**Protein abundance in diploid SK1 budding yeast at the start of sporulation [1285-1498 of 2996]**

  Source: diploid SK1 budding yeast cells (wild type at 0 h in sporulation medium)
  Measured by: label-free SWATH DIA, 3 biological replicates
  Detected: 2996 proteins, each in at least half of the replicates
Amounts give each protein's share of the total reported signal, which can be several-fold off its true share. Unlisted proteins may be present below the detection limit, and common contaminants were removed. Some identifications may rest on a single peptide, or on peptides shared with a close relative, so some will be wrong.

1285. MRP51 Small ribosomal subunit protein bS1m; 67 ppm
1286. GCN20 Protein GCN20; 67 ppm
1287. OAC1 Mitochondrial oxaloacetate transport protein; 67 ppm
1288. HEM12 Uroporphyrinogen decarboxylase; 67 ppm
1289. TY1B-NL2/TY1A-OL/TY1B-OL/… Transposon Ty1-NL2 Gag-Pol polyprotein; 67 ppm
1290. RHO3 GTP-binding protein RHO3; 66 ppm
1291. ATG8 Autophagy-related protein 8; 66 ppm
1292. PDR12 ATP-dependent permease PDR12; 66 ppm
1293. SHB17 Sedoheptulose 1,7-bisphosphatase; 66 ppm
1294. NOG2 Nucleolar GTP-binding protein 2; 66 ppm
1295. FLO11 Flocculation protein FLO11; 66 ppm
1296. GIM5 Prefoldin subunit 5; 66 ppm
1297. NAB2 Nuclear polyadenylated RNA-binding protein NAB2; 66 ppm
1298. AIM46 Altered inheritance of mitochondria protein 46, mitochondrial; 66 ppm
1299. c("YDL085W; 66 ppm
1300. FMP45 SUR7 family protein FMP45; 65 ppm
1301. c("YOR226C; 65 ppm
1302. ECM38 Glutathione hydrolase proenzyme; 65 ppm
1303. CNB1 Calcineurin subunit B; 65 ppm
1304. YBT1 ATP-dependent bile acid permease; 65 ppm
1305. RSM25 Small ribosomal subunit protein mS23; 65 ppm
1306. HUB1 Ubiquitin-like modifier HUB1; 64 ppm
1307. ERG28 Ergosterol biosynthetic protein 28; 64 ppm
1308. POM33 Pore membrane protein of 33 kDa; 64 ppm
1309. ECM11 Protein ECM11; 64 ppm
1310. SOL1 6-phosphogluconolactonase-like protein 1; 64 ppm
1311. RSM28 Small ribosomal subunit protein mS46; 64 ppm
1312. MRPS18 Small ribosomal subunit protein uS11m; 64 ppm
1313. SPO19 Sporulation-specific protein 19; 64 ppm
1314. QCR6 Cytochrome b-c1 complex subunit 6, mitochondrial; 64 ppm
1315. PMC1 Calcium-transporting ATPase 2; 64 ppm
1316. RPL7B Large ribosomal subunit protein uL30B; 64 ppm
1317. ATP6 ATP synthase subunit a; 64 ppm
1318. RML2 Large ribosomal subunit protein uL2m; 64 ppm
1319. RPS9B Small ribosomal subunit protein uS4B; 63 ppm
1320. YIM1 Protein YIM1; 63 ppm
1321. EFM5 Protein-lysine N-methyltransferase EFM5; 63 ppm
1322. SPC42 Spindle pole body component SPC42; 63 ppm
1323. YIR042C Uncharacterized protein YIR042C; 63 ppm
1324. RPA34 DNA-directed RNA polymerase I subunit RPA34; 63 ppm
1325. MRP4 Small ribosomal subunit protein uS2m; 63 ppm
1326. RCF1 Respiratory supercomplex factor 1, mitochondrial; 62 ppm
1327. CYM1 Presequence protease, mitochondrial; 62 ppm
1328. AIF1 Apoptosis-inducing factor 1; 62 ppm
1329. HEM3 Porphobilinogen deaminase; 62 ppm
1330. PNP1 Purine nucleoside phosphorylase; 62 ppm
1331. RFC2 Replication factor C subunit 2; 61 ppm
1332. MRPL33 Large ribosomal subunit protein uL30m; 61 ppm
1333. RPL9B Large ribosomal subunit protein uL6B; 61 ppm
1334. MNN9 Mannan polymerase complexes subunit MNN9; 61 ppm
1335. SRP68 Signal recognition particle subunit SRP68; 61 ppm
1336. c("YCL040W; 61 ppm
1337. YBR053C Uncharacterized protein YBR053C; 60 ppm
1338. PMR1 Calcium-transporting ATPase 1; 60 ppm
1339. YRB2 Ran-specific GTPase-activating protein 2; 60 ppm
1340. SUR7 Protein SUR7; 60 ppm
1341. ECM19 Protein ECM19; 60 ppm
1342. MRPL8 Large ribosomal subunit protein bL17m; 60 ppm
1343. c("YMR183C; 60 ppm
1344. MIC26 MICOS subunit MIC26; 60 ppm
1345. KRE2 Glycolipid 2-alpha-mannosyltransferase; 59 ppm
1346. SMC1 Structural maintenance of chromosomes protein 1; 59 ppm
1347. RGI2 Respiratory growth induced protein 2; 59 ppm
1348. YLH47 LETM1 domain-containing protein YLH47, mitochondrial; 59 ppm
1349. YIL108W Putative zinc metalloproteinase YIL108W; 59 ppm
1350. MRP20 Large ribosomal subunit protein uL23m; 59 ppm
1351. GDH3 NADP-specific glutamate dehydrogenase 2; 59 ppm
1352. VPS4 Vacuolar protein sorting-associated protein 4; 59 ppm
1353. DSD1 D-serine dehydratase; 59 ppm
1354. GSC2 1,3-beta-glucan synthase component GSC2; 59 ppm
1355. HRB1 Serine/arginine (SR)-type shuttling mRNA binding protein HRB1; 59 ppm
1356. TAN1 tRNA acetyltransferase TAN1; 59 ppm
1357. YNR071C Uncharacterized isomerase YNR071C; 58 ppm
1358. RBK1 Ribokinase; 58 ppm
1359. THI20 Hydroxymethylpyrimidine/phosphomethylpyrimidine kinase THI20; 58 ppm
1360. RSM24 Small ribosomal subunit protein mS35; 58 ppm
1361. FMP10 Uncharacterized mitochondrial membrane protein FMP10; 58 ppm
1362. TSR4 20S rRNA accumulation protein 4; 58 ppm
1363. REP2 Partitioning protein REP2; 58 ppm
1364. BIO2 Biotin synthase, mitochondrial; 58 ppm
1365. YAH1 Adrenodoxin homolog, mitochondrial; 58 ppm
1366. CKA2 Casein kinase II subunit alpha'; 58 ppm
1367. c("YFR048W; 58 ppm
1368. NDE2 External NADH-ubiquinone oxidoreductase 2, mitochondrial; 58 ppm
1369. SEC63 Protein translocation protein SEC63; 58 ppm
1370. TIM23 Mitochondrial import inner membrane translocase subunit TIM23; 57 ppm
1371. LSB1 LAS seventeen-binding protein 1; 57 ppm
1372. ASP1 L-asparaginase 1; 57 ppm
1373. MED4 Mediator of RNA polymerase II transcription subunit 4; 57 ppm
1374. TIM12 Mitochondrial import inner membrane translocase subunit TIM12; 57 ppm
1375. TMA46 Translation machinery-associated protein 46; 56 ppm
1376. GAS5 1,3-beta-glucanosyltransferase GAS5; 56 ppm
1377. YOR020W-A Uncharacterized protein YOR020W-A; 56 ppm
1378. UGO1 Mitochondrial fusion and transport protein UGO1; 56 ppm
1379. BNA4 Kynurenine 3-monooxygenase; 56 ppm
1380. CAB2 Phosphopantothenate--cysteine ligase CAB2; 56 ppm
1381. STF2 ATPase-stabilizing factor 15 kDa protein; 56 ppm
1382. NAB3 Nuclear polyadenylated RNA-binding protein 3; 56 ppm
1383. DRE2 Fe-S cluster assembly protein DRE2; 56 ppm
1384. CDC11 Cell division control protein 11; 56 ppm
1385. OSM1 Fumarate reductase 2; 56 ppm
1386. QCR8 Cytochrome b-c1 complex subunit 8, mitochondrial; 56 ppm
1387. ADI1 Acireductone dioxygenase; 56 ppm
1388. RPB8 DNA-directed RNA polymerases I, II, and III subunit RPABC3; 56 ppm
1389. SNX4 Sorting nexin-4; 56 ppm
1390. END3 Actin cytoskeleton-regulatory complex protein END3; 55 ppm
1391. ARG3 Ornithine carbamoyltransferase; 55 ppm
1392. KTR3 Probable mannosyltransferase KTR3; 55 ppm
1393. RSM26 Small ribosomal subunit protein mS42; 55 ppm
1394. FMP16 Protein FMP16, mitochondrial; 55 ppm
1395. LSM7 LSM complex subunit LSM7; 55 ppm
1396. HRK1 Serine/threonine-protein kinase HRK1; 55 ppm
1397. UBC7 Ubiquitin-conjugating enzyme E2 7; 54 ppm
1398. RFT1 Man(5)GlcNAc(2)-PP-dolichol translocation protein RFT1; 54 ppm
1399. LOH1 Outer spore wall protein 4; 54 ppm
1400. SLC1 1-acyl-sn-glycerol-3-phosphate acyltransferase; 54 ppm
1401. PCM1 Phosphoacetylglucosamine mutase; 54 ppm
1402. c("YLR044C; 54 ppm
1403. PHO3 Constitutive acid phosphatase; 54 ppm
1404. PAM16 Mitochondrial import inner membrane translocase subunit TIM16; 54 ppm
1405. AAC1 ADP,ATP carrier protein 1; 54 ppm
1406. NAS6 Probable 26S proteasome regulatory subunit p28; 54 ppm
1407. MEU1 S-methyl-5'-thioadenosine phosphorylase; 54 ppm
1408. YOL098C Uncharacterized protein YOL098C; 54 ppm
1409. ICP55 Intermediate cleaving peptidase 55; 53 ppm
1410. SIT4 Serine/threonine-protein phosphatase PP1-1; 53 ppm
1411. GIM3 Prefoldin subunit 4; 53 ppm
1412. NMD3 60S ribosomal export protein NMD3; 53 ppm
1413. TOM7 Mitochondrial import receptor subunit TOM7; 53 ppm
1414. MIC12 MICOS complex subunit MIC12; 53 ppm
1415. ECM4 Glutathione S-transferase omega-like 2; 53 ppm
1416. CBP3 Protein CBP3, mitochondrial; 52 ppm
1417. APC11 Anaphase-promoting complex subunit 11; 52 ppm
1418. RPB11 DNA-directed RNA polymerase II subunit RPB11; 52 ppm
1419. CDC21 Thymidylate synthase; 52 ppm
1420. GBP2 Serine/arginine (SR)-type shuttling mRNA binding protein GBP2; 52 ppm
1421. c("YER070W; 52 ppm
1422. YUH1 Ubiquitin carboxyl-terminal hydrolase YUH1; 52 ppm
1423. UBC8 Ubiquitin-conjugating enzyme E2-24 kDa; 52 ppm
1424. CMC1 COX assembly mitochondrial protein; 51 ppm
1425. YER079W Uncharacterized protein YER079W; 51 ppm
1426. SAC1 Phosphatidylinositol-3-phosphatase SAC1; 51 ppm
1427. HTZ1 Histone H2A.Z; 51 ppm
1428. COX20 Cytochrome c oxidase assembly protein COX20, mitochondrial; 51 ppm
1429. MFB1 Mitochondrial F-box protein MFB1; 51 ppm
1430. c("YLR174W; 51 ppm
1431. YPL113C Putative 2-hydroxyacid dehydrogenase YPL113C; 51 ppm
1432. MRPL24 Large ribosomal subunit protein bL28m; 51 ppm
1433. YIP3 Prenylated Rab acceptor 1; 51 ppm
1434. MRS4 Mitochondrial RNA-splicing protein MRS4; 51 ppm
1435. CKB1 Casein kinase II subunit beta; 50 ppm
1436. FMC1 ATP synthase assembly factor FMC1, mitochondrial; 50 ppm
1437. NOP10 H/ACA ribonucleoprotein complex subunit NOP10; 50 ppm
1438. RTG2 Retrograde regulation protein 2; 50 ppm
1439. SRM1 Guanine nucleotide exchange factor SRM1; 50 ppm
1440. UNDEF_SK1_66050-66421; 50 ppm
1441. MRPS28 Small ribosomal subunit protein uS15m; 50 ppm
1442. GIR2 Protein GIR2; 50 ppm
1443. FKS3 1,3-beta-glucan synthase component FKS3; 50 ppm
1444. HHO1 Histone H1; 50 ppm
1445. SER2 Phosphoserine phosphatase; 50 ppm
1446. RPL33B Large ribosomal subunit protein eL33B; 50 ppm
1447. TPK2 cAMP-dependent protein kinase type 2; 50 ppm
1448. CMC4 Cx9C motif-containing protein 4, mitochondrial; 50 ppm
1449. RPA43 DNA-directed RNA polymerase I subunit RPA43; 50 ppm
1450. ERG11 Lanosterol 14-alpha demethylase CYP51; 49 ppm
1451. LCL2 Long chronological lifespan protein 2; 49 ppm
1452. APE4 Aspartyl aminopeptidase 4; 49 ppm
1453. TAF12 SAGA complex/transcription factor TFIID complex subunit TAF12; 49 ppm
1454. TRM112 Multifunctional methyltransferase subunit TRM112; 49 ppm
1455. YOL153C Putative carboxypeptidase YOL153C; 49 ppm
1456. CDC31 Cell division control protein 31; 49 ppm
1457. PAT1 Deadenylation-dependent mRNA-decapping factor PAT1; 49 ppm
1458. TBF1 Protein TBF1; 49 ppm
1459. ENP1 Essential nuclear protein 1; 49 ppm
1460. CYT2 Holocytochrome-c1 synthase; 49 ppm
1461. GLE2 mRNA export factor GLE2; 49 ppm
1462. HGH1 Protein HGH1; 48 ppm
1463. MRPS9 Small ribosomal subunit protein uS9m; 48 ppm
1464. GAR1 H/ACA ribonucleoprotein complex subunit GAR1; 48 ppm
1465. CDC53 Cell division control protein 53; 48 ppm
1466. SOK2 Protein SOK2; 48 ppm
1467. TOA2 Transcription initiation factor IIA subunit 2; 48 ppm
1468. c("YJL052W; 48 ppm
1469. YPR172W Pyridoxamine 5'-phosphate oxidase homolog; 48 ppm
1470. PMT1 Dolichyl-phosphate-mannose--protein mannosyltransferase 1; 48 ppm
1471. HXT5 Probable glucose transporter HXT5; 48 ppm
1472. ATG23 Autophagy-related protein 23; 48 ppm
1473. PUF3 mRNA-binding protein PUF3; 48 ppm
1474. AIM29 Altered inheritance rate of mitochondria protein 29; 48 ppm
1475. GPX2 Glutathione peroxidase-like peroxiredoxin 2; 48 ppm
1476. GPT2 Glycerol-3-phosphate O-acyltransferase 2; 47 ppm
1477. EAP1 Protein EAP1; 47 ppm
1478. PSE1 Importin subunit beta-3; 47 ppm
1479. ENT2 Epsin-2; 47 ppm
1480. YIR035C Uncharacterized oxidoreductase YIR035C; 47 ppm
1481. SFB3 SED5-binding protein 3; 47 ppm
1482. SPO74 Sporulation-specific protein 74; 47 ppm
1483. CDC39 General negative regulator of transcription subunit 1; 47 ppm
1484. YET3 Endoplasmic reticulum transmembrane protein 3; 47 ppm
1485. NOP12 Nucleolar protein 12; 47 ppm
1486. c("YCR067C; 47 ppm
1487. c("YKL091C; 47 ppm
1488. YCR090C UPF0587 protein YCR090C; 47 ppm
1489. YET1 Endoplasmic reticulum transmembrane protein 1; 47 ppm
1490. TIF4632 Eukaryotic initiation factor 4F subunit p130; 47 ppm
1491. CDC55 Protein phosphatase PP2A regulatory subunit B; 47 ppm
1492. MCM4 DNA replication licensing factor MCM4; 46 ppm
1493. c("YDR399W; 46 ppm
1494. MHR1 Large ribosomal subunit protein mL67; 46 ppm
1495. PEX14 Peroxisomal membrane protein PEX14; 46 ppm
1496. ARI1 NADPH-dependent aldehyde reductase ARI1; 46 ppm
1497. PEP1 Vacuolar protein sorting/targeting protein VPS10; 46 ppm
1498. SER33 D-3-phosphoglycerate dehydrogenase 2; 46 ppm